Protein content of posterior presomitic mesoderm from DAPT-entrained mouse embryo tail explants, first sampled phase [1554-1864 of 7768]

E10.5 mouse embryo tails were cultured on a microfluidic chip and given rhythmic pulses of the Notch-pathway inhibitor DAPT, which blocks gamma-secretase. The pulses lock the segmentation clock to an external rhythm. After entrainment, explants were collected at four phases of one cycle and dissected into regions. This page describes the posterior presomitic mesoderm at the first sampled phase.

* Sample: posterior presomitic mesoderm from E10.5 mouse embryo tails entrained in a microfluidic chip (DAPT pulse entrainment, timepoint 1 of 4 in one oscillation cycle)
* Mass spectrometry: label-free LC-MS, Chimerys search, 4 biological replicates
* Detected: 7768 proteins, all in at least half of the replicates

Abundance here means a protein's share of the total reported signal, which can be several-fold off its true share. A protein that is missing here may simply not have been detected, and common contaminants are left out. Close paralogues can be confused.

| rank | symbol | description | amount (ppm) |
| --- | --- | --- | --- |
| 1554 | Nsd2 | Histone-lysine N-methyltransferase NSD2 | 79 |
| 1555 | Cep131 | 5-azacytidine induced gene 1 | 79 |
| 1556 | Tle3 | Transducin-like enhancer protein 3 | 79 |
| 1557 | Tenm4 | Teneurin-4 | 79 |
| 1558 | Exosc6 | Exosome complex component MTR3 | 79 |
| 1559 | Nup35 | Nucleoporin NUP35 | 79 |
| 1560 | Mical1 | [F-actin]-monooxygenase MICAL1 | 79 |
| 1561 | Fip1l1 | Pre-mRNA 3'-end-processing factor FIP1 | 79 |
| 1562 | Ilkap | Integrin-linked kinase-associated serine/threonine phosphatase 2C | 79 |
| 1563 | Vps4b | Putative uncharacterized protein | 79 |
| 1564 | Cdk6 | Cyclin-dependent kinase 6 | 79 |
| 1565 | Me2 | NAD-dependent malic enzyme, mitochondrial | 79 |
| 1566 | Wdr36 | WD repeat domain 36 | 79 |
| 1567 | Msi1 | RNA-binding protein Musashi homolog 1 | 79 |
| 1568 | Pck2 | Phosphoenolpyruvate carboxykinase | 78 |
| 1569 | Btf3l4 | Transcription factor BTF3 | 78 |
| 1570 | Xrcc6 | X-ray repair cross-complementing protein 6 | 78 |
| 1571 | Bin1 | Myc box-dependent-interacting protein 1 | 78 |
| 1572 | Smc5 | Structural maintenance of chromosomes protein 5 | 78 |
| 1573 | Paf1 | RNA polymerase II-associated factor 1 homolog | 78 |
| 1574 | Fkbp9 | Peptidyl-prolyl cis-trans isomerase FKBP9 | 78 |
| 1575 | Chaf1b | Chromatin assembly factor 1 subunit B | 78 |
| 1576 | Kdm1b | Lysine-specific histone demethylase 1B | 78 |
| 1577 | Ube3a | MKIAA4216 protein | 78 |
| 1578 | Snx5 | Sorting nexin | 78 |
| 1579 | Rai14 | Ankycorbin | 78 |
| 1580 | Ftsj3 | pre-rRNA 2'-O-ribose RNA methyltransferase FTSJ3 | 78 |
| 1581 | Purb | Transcriptional regulator protein Pur-beta | 78 |
| 1582 | Hmcn1 | Hemicentin-1 | 78 |
| 1583 | Ubr5 | E3 ubiquitin-protein ligase UBR5 | 77 |
| 1584 | Get3 | ATPase GET3 | 77 |
| 1585 | Rhog | Putative uncharacterized protein | 77 |
| 1586 | Atxn2 | Ataxin-2 | 77 |
| 1587 | Pacsin2 | Protein kinase C and casein kinase substrate in neurons 2, isoform CRA_a | 77 |
| 1588 | Trnt1 | CCA tRNA nucleotidyltransferase 1, mitochondrial | 77 |
| 1589 | Pitpna | Putative uncharacterized protein | 77 |
| 1590 | Bysl | Bystin | 77 |
| 1591 | IntS13 | Integrator complex subunit 13 | 77 |
| 1592 | Decr1 | 2,4-dienoyl-CoA reductase [(3E)-enoyl-CoA-producing], mitochondrial | 77 |
| 1593 | Lin7c | Protein lin-7 homolog C | 77 |
| 1594 | Strn3 | Striatin-3 | 77 |
| 1595 | Ubxn7 | UBX domain-containing protein 7 | 77 |
| 1596 | Pgm3 | Phosphoacetylglucosamine mutase | 77 |
| 1597 | Nek9 | MKIAA1995 protein | 77 |
| 1598 | Ogfr | Opioid growth factor receptor | 77 |
| 1599 | Cggbp1 | CGG triplet repeat-binding protein 1 | 77 |
| 1600 | Ndufa4 | Cytochrome c oxidase subunit NDUFA4 | 77 |
| 1601 | Rap1gds1 | Rap1 GTPase-GDP dissociation stimulator 1 | 77 |
| 1602 | Hars2 | Histidine--tRNA ligase, mitochondrial | 77 |
| 1603 | Dazap1 | DAZ associated protein 1, isoform CRA_b | 76 |
| 1604 | Mapk3 | Mitogen-activated protein kinase 3 | 76 |
| 1605 | Clpp | ATP-dependent Clp protease proteolytic subunit, mitochondrial | 76 |
| 1606 | Gns | N-acetylglucosamine-6-sulfatase | 76 |
| 1607 | Nfkb1 | Nuclear factor NF-kappa-B p105 subunit | 76 |
| 1608 | Iars2 | Isoleucine--tRNA ligase, mitochondrial | 76 |
| 1609 | Srsf11 | Serine/arginine-rich-splicing factor 11 | 76 |
| 1610 | Tbc1d15 | TBC1 domain family member 15 | 76 |
| 1611 | Luc7l | Putative RNA-binding protein Luc7-like 1 | 76 |
| 1612 | Zranb2 | Zinc finger Ran-binding domain-containing protein 2 | 76 |
| 1613 | Serpine2 | Glia-derived nexin | 76 |
| 1614 | Ska3 | SKA complex subunit 3 | 76 |
| 1615 | Cpsf7 | Cleavage and polyadenylation specificity factor subunit 7 | 76 |
| 1616 | Rbp1 | Putative uncharacterized protein | 76 |
| 1617 | gag-pol | Putative gag-pol protein | 76 |
| 1618 | Nup50 | Nuclear pore complex protein Nup50 | 76 |
| 1619 | Lhpp | Phospholysine phosphohistidine inorganic pyrophosphate phosphatase | 76 |
| 1620 | Mov10 | Putative helicase MOV-10 | 76 |
| 1621 | Scaf11 | SR-related CTD-associated factor 11 | 75 |
| 1622 | Emd | Emerin | 75 |
| 1623 | Tmem132c | Transmembrane protein 132C | 75 |
| 1624 | Nol6 | Nucleolar protein 6 | 75 |
| 1625 | Smc6 | Structural maintenance of chromosomes protein 6 | 75 |
| 1626 | Frrs1 | Ferric-chelate reductase 1 | 75 |
| 1627 | COX2 | Cytochrome c oxidase subunit 2 | 75 |
| 1628 | Ctcf | Transcriptional repressor CTCF | 75 |
| 1629 | Fabp7 | Fatty acid-binding protein, brain | 75 |
| 1630 | Pea15 | Astrocytic phosphoprotein PEA-15 | 75 |
| 1631 | Clpx | ATP-dependent clpX-like chaperone, mitochondrial | 75 |
| 1632 | Cachd1 | VWFA and cache domain-containing protein 1 | 75 |
| 1633 | Map2k1 | Dual specificity mitogen-activated protein kinase kinase 1 | 74 |
| 1634 | Ak3 | GTP:AMP phosphotransferase AK3, mitochondrial | 74 |
| 1635 | Vta1 | Vacuolar protein sorting-associated protein VTA1 homolog | 74 |
| 1636 | Ubap2 | Ubiquitin-associated protein 2 | 74 |
| 1637 | Snrpg | Small nuclear ribonucleoprotein G | 74 |
| 1638 | Sri | Sorcin | 74 |
| 1639 | Clstn1 | Calsyntenin-1 | 74 |
| 1640 | Serpinb6a | Serine (or cysteine) peptidase inhibitor, clade B, member 6a | 74 |
| 1641 | Tomm40 | Mitochondrial import receptor subunit TOM40 homolog | 74 |
| 1642 | Cnot3 | CCR4-NOT transcription complex subunit 3 | 74 |
| 1643 | Icam2 | Intercellular adhesion molecule 2 | 74 |
| 1644 | Opa1 | Dynamin-like GTPase OPA1, mitochondrial | 74 |
| 1645 | Nudcd1 | NudC domain-containing protein 1 | 74 |
| 1646 | Ints1 | Integrator complex subunit 1 | 74 |
| 1647 | Mrpl41 | Large ribosomal subunit protein mL41 | 74 |
| 1648 | Cpt2 | Carnitine O-palmitoyltransferase 2, mitochondrial | 74 |
| 1649 | Selenoh | Selenoprotein H | 73 |
| 1650 | Ddx50 | DEAD (Asp-Glu-Ala-Asp) box polypeptide 50 | 73 |
| 1651 | Lims1 | LIM and senescent cell antigen-like-containing domain protein | 73 |
| 1652 | Cisd1 | CDGSH iron-sulfur domain-containing protein 1 | 73 |
| 1653 | Ssbp1 | Single-stranded DNA binding protein 1 | 73 |
| 1654 | Ppp1cc | Serine/threonine-protein phosphatase | 73 |
| 1655 | Srp14 | Signal recognition particle 14 kDa protein | 73 |
| 1656 | Eif1 | Eukaryotic translation initiation factor 1 | 73 |
| 1657 | Chd8 | Chromodomain-helicase-DNA-binding protein 8 | 73 |
| 1658 | Mfge8 | Lactadherin | 73 |
| 1659 | Dynll1 | Dynein light chain 1, cytoplasmic | 73 |
| 1660 | Itgav | Integrin alpha-V | 72 |
| 1661 | Sltm | SAFB-like transcription modulator | 72 |
| 1662 | Pafah1b2 | Platelet-activating factor acetylhydrolase IB subunit alpha2 | 72 |
| 1663 | Rrp9 | U3 small nucleolar RNA-interacting protein 2 | 72 |
| 1664 | Tsn | Translin | 72 |
| 1665 | Dnajb11 | DnaJ homolog subfamily B member 11 | 72 |
| 1666 | Nedd8 | Ubiquitin-like protein NEDD8 | 72 |
| 1667 | Ppp1r8 | Nuclear inhibitor of protein phosphatase 1 | 72 |
| 1668 | Sec62 | Translocation protein SEC62 | 72 |
| 1669 | Nipbl | Nipped-B-like protein | 72 |
| 1670 | Ints4 | Integrator complex subunit 4 | 72 |
| 1671 | Dhrs1 | Dehydrogenase/reductase SDR family member 1 | 72 |
| 1672 | Mad1l1 | Mitotic spindle assembly checkpoint protein MAD1 | 72 |
| 1673 | Polr2c | DNA-directed RNA polymerase II subunit RPB3 | 72 |
| 1674 | Stub1 | E3 ubiquitin-protein ligase CHIP | 72 |
| 1675 | Add1 | Adducin 1 (Alpha) | 72 |
| 1676 | Naa25 | N-alpha-acetyltransferase 25, NatB auxiliary subunit | 72 |
| 1677 | Hk1 | Hexokinase-1 | 71 |
| 1678 | Heatr1 | HEAT repeat containing 1 | 71 |
| 1679 | Ptpn2 | Tyrosine-protein phosphatase non-receptor type 2 | 71 |
| 1680 | Larp4 | La-related protein 4 | 71 |
| 1681 | Esf1 | ESF1 homolog | 71 |
| 1682 | Rab2a | RAB2, member RAS oncogene family | 71 |
| 1683 | Ap3d1 | AP-3 complex subunit delta-1 | 71 |
| 1684 | Acaa1a | 3-ketoacyl-CoA thiolase A, peroxisomal | 71 |
| 1685 | Mdc1 | Mediator of DNA damage checkpoint protein 1 | 71 |
| 1686 | Trps1 | Zinc finger transcription factor Trps1 | 71 |
| 1687 | Mlec | Malectin | 71 |
| 1688 | Spag7 | Sperm-associated antigen 7 | 70 |
| 1689 | Ncbp1 | Nuclear cap-binding protein subunit 1 | 70 |
| 1690 | Apool | MICOS complex subunit Mic27 | 70 |
| 1691 | Arl3 | ADP-ribosylation factor-like protein 3 | 70 |
| 1692 | Rps6ka1 | Rps6ka1 protein | 70 |
| 1693 | Lzic | Protein LZIC | 70 |
| 1694 | Ctbp1 | C-terminal-binding protein 1 | 70 |
| 1695 | Rab15 | Ras-related protein Rab-15 | 70 |
| 1696 | Ddx41 | DEAD (Asp-Glu-Ala-Asp) box polypeptide 41 | 70 |
| 1697 | Tfg | TFG protein | 70 |
| 1698 | Mydgf | Myeloid-derived growth factor | 70 |
| 1699 | Cfl2 | Cofilin-2 | 70 |
| 1700 | Pdk3 | Pdk3 protein | 70 |
| 1701 | Sumo1 | Small ubiquitin-related modifier 1 | 70 |
| 1702 | Asl | Putative uncharacterized protein | 69 |
| 1703 | Dhx36 | ATP-dependent DNA/RNA helicase DHX36 | 69 |
| 1704 | Anxa3 | Annexin A3 | 69 |
| 1705 | Incenp | Inner centromere protein | 69 |
| 1706 | Yme1l1 | ATP-dependent zinc metalloprotease YME1L1 | 69 |
| 1707 | Mark3 | MAP/microtubule affinity-regulating kinase 3 | 69 |
| 1708 | Ppp4r2 | Serine/threonine-protein phosphatase 4 regulatory subunit 2 | 69 |
| 1709 | Nemf | Ribosome quality control complex subunit NEMF | 69 |
| 1710 | Tsfm | Elongation factor Ts, mitochondrial | 69 |
| 1711 | Cntrl | Centriolin | 69 |
| 1712 | Greb1 | Protein GREB1 | 69 |
| 1713 | Elac2 | Putative uncharacterized protein | 69 |
| 1714 | Btaf1 | TBP-associated factor 170 | 69 |
| 1715 | Spats2 | Spermatogenesis-associated serine-rich protein 2 | 69 |
| 1716 | Xrcc1 | DNA repair protein XRCC1 | 69 |
| 1717 | Pfdn1 | Prefoldin 1 | 69 |
| 1718 | Eif2b2 | Translation initiation factor eIF2B subunit beta | 69 |
| 1719 | Bod1l | Biorientation of chromosomes in cell division protein 1-like 1 | 68 |
| 1720 | Stk3 | Serine/threonine-protein kinase 3 | 68 |
| 1721 | Usp4 | Ubiquitin carboxyl-terminal hydrolase 4 | 68 |
| 1722 | Nckap1 | Nck-associated protein 1 | 68 |
| 1723 | Sephs1 | Selenide, water dikinase 1 | 68 |
| 1724 | Lsm14a | Protein LSM14 homolog A | 68 |
| 1725 | Scrib | Protein scribble homolog | 68 |
| 1726 | Fth1 | Ferritin heavy chain | 68 |
| 1727 | Lef1 | Lef1 protein | 68 |
| 1728 | Ube2z | Ubiquitin-conjugating enzyme E2 Z | 68 |
| 1729 | Cfdp1 | Craniofacial development protein 1 | 68 |
| 1730 | Tmed9 | Putative uncharacterized protein | 68 |
| 1731 | Hdac2 | Histone deacetylase | 68 |
| 1732 | Aspscr1 | Tether containing UBX domain for GLUT4 | 68 |
| 1733 | Akap13 | A-kinase anchor protein 13 | 68 |
| 1734 | Smarcad1 | SWI/SNF-related matrix-associated actin-dependent regulator of chromatin subfamily A containing DEAD/H box 1 | 68 |
| 1735 | Ccdc47 | PAT complex subunit CCDC47 | 68 |
| 1736 | Dock1 | Dedicator of cytokinesis protein 1 | 68 |
| 1737 | Acsf2 | Medium-chain acyl-CoA ligase ACSF2, mitochondrial | 68 |
| 1738 | Man2a1 | Alpha-mannosidase 2 | 68 |
| 1739 | Mrpl15 | Large ribosomal subunit protein uL15m | 68 |
| 1740 | Nit2 | Omega-amidase NIT2 | 67 |
| 1741 | Smoc1 | SPARC-related modular calcium-binding protein 1 | 67 |
| 1742 | Ints3 | Integrator complex subunit 3 | 67 |
| 1743 | Ctps2 | CTP synthase 2 | 67 |
| 1744 | Lman2 | Vesicular integral-membrane protein VIP36 | 67 |
| 1745 | Ssr1 | Putative uncharacterized protein | 67 |
| 1746 | Usp19 | Ubiquitin carboxyl-terminal hydrolase 19 | 67 |
| 1747 | Rap2c | Ras-related protein Rap-2c | 67 |
| 1748 | Ppp6r3 | SAPS domain family, member 3, isoform CRA_c | 67 |
| 1749 | Stag1 | Cohesin subunit SA-1 | 67 |
| 1750 | Klc4 | Kinesin light chain 4 | 67 |
| 1751 | Lsm2 | LSM2 homolog, U6 small nuclear RNA associated (S. cerevisiae), isoform CRA_b | 67 |
| 1752 | Pfdn6 | Prefoldin subunit 6 | 67 |
| 1753 | Kif20a | Kinesin-like protein KIF20A | 67 |
| 1754 | Rpap3 | RNA polymerase II-associated protein 3 | 67 |
| 1755 | Eed | Polycomb protein EED | 67 |
| 1756 | Ndufa8 | NADH dehydrogenase [ubiquinone] 1 alpha subcomplex subunit 8 | 67 |
| 1757 | Ddx20 | Probable ATP-dependent RNA helicase DDX20 | 67 |
| 1758 | Pak1ip1 | p21-activated protein kinase-interacting protein 1 | 67 |
| 1759 | Uqcrq | Cytochrome b-c1 complex subunit 8 | 67 |
| 1760 | Xrcc5 | X-ray repair cross-complementing protein 5 | 66 |
| 1761 | Iws1 | Protein IWS1 homolog | 66 |
| 1762 | Ago2 | Protein argonaute-2 | 66 |
| 1763 | Acadm | Medium-chain specific acyl-CoA dehydrogenase, mitochondrial | 66 |
| 1764 | Asph | Aspartyl/asparaginyl beta-hydroxylase | 66 |
| 1765 | Colgalt1 | Procollagen galactosyltransferase 1 | 66 |
| 1766 | Cblb | E3 ubiquitin-protein ligase CBL-B | 66 |
| 1767 | Mrpl12 | Large ribosomal subunit protein bL12m | 66 |
| 1768 | Tm9sf4 | Transmembrane 9 superfamily member 4 | 66 |
| 1769 | Crebbp | CREB-binding protein | 66 |
| 1770 | Maoa | Amine oxidase | 66 |
| 1771 | Luzp1 | Leucine zipper protein 1 | 66 |
| 1772 | Gnl2 | Nucleolar GTP-binding protein 2 | 66 |
| 1773 | Acad9 | Complex I assembly factor ACAD9, mitochondrial | 66 |
| 1774 | Mbd3 | Methyl-CpG-binding domain protein 3 | 66 |
| 1775 | Thoc5 | THO complex subunit 5 homolog | 66 |
| 1776 | Pelp1 | Proline, glutamic acid and leucine rich protein 1 | 66 |
| 1777 | Mapkapk2 | Putative uncharacterized protein | 65 |
| 1778 | Ephb4 | Ephrin type-B receptor 4 | 65 |
| 1779 | Utp14a | U3 small nucleolar RNA-associated protein 14 homolog A | 65 |
| 1780 | Slirp | RIKEN cDNA 1810035L17, isoform CRA_a | 65 |
| 1781 | Ppan | Suppressor of SWI4 1 homolog | 65 |
| 1782 | Aamp | Angio-associated migratory protein | 65 |
| 1783 | Arhgap1 | Rho GTPase-activating protein 1 | 65 |
| 1784 | Ddah1 | N(G),N(G)-dimethylarginine dimethylaminohydrolase 1 | 65 |
| 1785 | Ampd2 | AMP deaminase 2 | 65 |
| 1786 | Efl1 | Elongation factor-like GTPase 1 | 65 |
| 1787 | Tfip11 | Tuftelin-interacting protein 11 | 65 |
| 1788 | Rcor2 | REST corepressor 2 | 65 |
| 1789 | Mcmbp | Mini-chromosome maintenance complex-binding protein | 65 |
| 1790 | Dcaf8 | DDB1- and CUL4-associated factor 8 | 65 |
| 1791 | Mogs | Putative uncharacterized protein | 65 |
| 1792 | Urod | Uroporphyrinogen decarboxylase | 65 |
| 1793 | Qrich1 | Glutamine-rich protein 1 | 64 |
| 1794 | Zc3hav1l | Zinc finger CCCH-type, antiviral 1-like | 64 |
| 1795 | Lsm3 | U6 snRNA-associated Sm-like protein LSm3 | 64 |
| 1796 | Gnai3 | Putative uncharacterized protein | 64 |
| 1797 | Pdxdc1 | MCG129810, isoform CRA_c | 64 |
| 1798 | Cxadr | Coxsackievirus and adenovirus receptor homolog | 64 |
| 1799 | Trmt2a | tRNA (uracil-5-)-methyltransferase homolog A | 64 |
| 1800 | Lamp1 | Lysosomal membrane glycoprotein 1, isoform CRA_a | 64 |
| 1801 | Pwp1 | Periodic tryptophan protein 1 homolog | 64 |
| 1802 | Ndufab1 | Acyl carrier protein | 64 |
| 1803 | Epm2aip1 | EPM2A-interacting protein 1 | 64 |
| 1804 | Gcat | 2-amino-3-ketobutyrate coenzyme A ligase, mitochondrial | 64 |
| 1805 | Gtf3c4 | General transcription factor IIIC, polypeptide 4 | 64 |
| 1806 | Mapk14 | Mitogen-activated protein kinase 14 | 64 |
| 1807 | Nxn | Nucleoredoxin | 64 |
| 1808 | Nop14 | Nucleolar protein 14 | 64 |
| 1809 | Rbx1 | E3 ubiquitin-protein ligase RBX1 | 64 |
| 1810 | Zbtb11 | Zinc finger and BTB domain-containing protein 11 | 64 |
| 1811 | Prpsap1 | MCG6846, isoform CRA_c | 64 |
| 1812 | Bpnt2 | Golgi-resident adenosine 3',5'-bisphosphate 3'-phosphatase | 64 |
| 1813 | Prrc2b | Protein PRRC2B | 63 |
| 1814 | Zc3h18 | RIKEN cDNA 5830416A07, isoform CRA_c | 63 |
| 1815 | Swap70 | Switch-associated protein 70 | 63 |
| 1816 | Trim33 | E3 ubiquitin-protein ligase TRIM33 | 63 |
| 1817 | RO60 | RNA-binding protein Ro60 | 63 |
| 1818 | Dvl2 | Segment polarity protein dishevelled homolog DVL-2 | 63 |
| 1819 | H2bc26 | Histone H2B type 3-B | 63 |
| 1820 | Tnks1bp1 | 182 kDa tankyrase-1-binding protein | 63 |
| 1821 | Ybx3 | Y-box-binding protein 3 | 63 |
| 1822 | Bpnt1 | 3'(2'),5'-bisphosphate nucleotidase 1 | 63 |
| 1823 | Pnpt1 | Polyribonucleotide nucleotidyltransferase 1, mitochondrial | 63 |
| 1824 | Arfgap3 | ADP-ribosylation factor GTPase-activating protein 3 | 63 |
| 1825 | Rab8b | RAB8B, member RAS oncogene family | 63 |
| 1826 | Kif23 | Kinesin-like protein KIF23 | 63 |
| 1827 | Lpp | Lipoma-preferred partner homolog | 63 |
| 1828 | Ncor1 | Nuclear receptor co-repressor 1, isoform CRA_a | 63 |
| 1829 | Aldh16a1 | Aldehyde dehydrogenase family 16 member A1 | 63 |
| 1830 | Utp18 | Putative uncharacterized protein | 63 |
| 1831 | Poldip2 | Polymerase delta-interacting protein 2 | 63 |
| 1832 | Gls | Glutaminase kidney isoform, mitochondrial | 63 |
| 1833 | Usp15 | Ubiquitin carboxyl-terminal hydrolase 15 | 63 |
| 1834 | Nde1 | Nuclear distribution protein nudE homolog 1 | 63 |
| 1835 | Ptpn1 | Tyrosine-protein phosphatase non-receptor type | 63 |
| 1836 | Cdh2 | Cadherin-2 | 63 |
| 1837 | Pex19 | Peroxisome biogenesis factor 19, isoform CRA_e | 62 |
| 1838 | Fam136a | Protein FAM136A | 62 |
| 1839 | Rras2 | Ras-related protein R-Ras2 | 62 |
| 1840 | Ciapin1 | Anamorsin | 62 |
| 1841 | Magohb | Mago nashi protein | 62 |
| 1842 | Cab39 | Calcium-binding protein 39 | 62 |
| 1843 | Bud23 | Uncharacterized protein | 62 |
| 1844 | Hmgn5 | High mobility group nucleosome-binding domain-containing protein 5 | 62 |
| 1845 | Cdc40 | Pre-mRNA-processing factor 17 | 62 |
| 1846 | Rcn3 | Reticulocalbin-3 | 62 |
| 1847 | Aqr | RNA helicase aquarius | 62 |
| 1848 | Capg | Putative uncharacterized protein | 62 |
| 1849 | Bcap31 | Putative uncharacterized protein | 62 |
| 1850 | Mapda | N6-Methyl-AMP deaminase | 62 |
| 1851 | Vwa5a | von Willebrand factor A domain-containing protein 5A | 62 |
| 1852 | Dis3l2 | DIS3-like exonuclease 2 | 62 |
| 1853 | Nsdhl | NAD(P) dependent steroid dehydrogenase-like | 62 |
| 1854 | Csrp1 | Csrp1 protein | 62 |
| 1855 | Pcca | Propionyl-Coenzyme A carboxylase, alpha polypeptide, isoform CRA_b | 62 |
| 1856 | Yap1 | Transcriptional coactivator YAP1 | 62 |
| 1857 | Ddx47 | DEAD (Asp-Glu-Ala-Asp) box polypeptide 47 | 62 |
| 1858 | Nae1 | NEDD8-activating enzyme E1 regulatory subunit | 62 |
| 1859 | Armc10 | Armadillo repeat-containing protein 10 | 62 |
| 1860 | Erap1 | Endoplasmic reticulum aminopeptidase 1 | 62 |
| 1861 | Tecr | Very-long-chain enoyl-CoA reductase | 62 |
| 1862 | Chek1 | Serine/threonine-protein kinase Chk1 | 62 |
| 1863 | Gtf2e2 | General transcription factor IIE subunit 2 | 62 |
| 1864 | Mtpn | Myotrophin | 62 |